## Uncharacterized protein YBL081W (YBL081W) in Saccharomyces cerevisiae

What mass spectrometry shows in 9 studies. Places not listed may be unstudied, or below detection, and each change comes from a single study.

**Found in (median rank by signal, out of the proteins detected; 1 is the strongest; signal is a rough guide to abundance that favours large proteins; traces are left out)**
cultured cells: rank 2300 of 4300 (4 studies, 1500 to 2900)

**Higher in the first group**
Saccharomyces cerevisiae cells; 2 h recovery vs YPE growth, wild type: 3x (n=3)

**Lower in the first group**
Saccharomyces cerevisiae BY4741 cells; 2 h glycerol at 37°C vs glucose, wild type: 2.7x (n=4)
whole-cell homogenate of Saccharomyces cerevisiae (strain SSY122) cells grown in SCD medium; 8 mM DTT (2 h) vs untreated: quantified only in untreated (n=3)
whole-cell homogenate of Saccharomyces cerevisiae (strain SSY122) cells grown in SCD medium; 2 ug/ml tunicamycin (3 h) vs untreated: quantified only in untreated (n=3)

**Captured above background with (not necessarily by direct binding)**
streptavidin pull-downs from biotin-labelled Saccharomyces cerevisiae cells treated with rapamycin (200 ng/ml, 30 min); TurboID-V5-Rts3 vs TurboID-V5-Envy: 2.1x (n=3)

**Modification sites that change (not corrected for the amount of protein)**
S119 phosphorylation (P38180): Saccharomyces cerevisiae wild-type cells grown in synthetic dextrose complete medium; nitrogen starvation vs exponential growth, wild type: 3x lower (n=6)